**DHPS (Deoxyhypusine synthase), Sus scrofa**

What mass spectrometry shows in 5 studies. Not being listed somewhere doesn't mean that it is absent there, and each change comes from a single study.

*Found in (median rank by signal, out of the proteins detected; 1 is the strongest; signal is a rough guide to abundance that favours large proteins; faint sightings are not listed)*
* fermented sausage (Sus scrofa with Lactococcus lactis); rank 1200 of 1900 (1 study)
* pancreatic ductal organoids; rank 4200 of 8300 (1 study)
* pituitary gland; rank 4200 of 6400 (1 study)
* pancreas; rank 4200 of 6000 (1 study)

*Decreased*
* skeletal muscle (tibialis cranialis) of 3.5-month-old pigs | Duchenne muscular dystrophy model (DMD exon 52 deletion) vs wild type | 2.6× (n=3)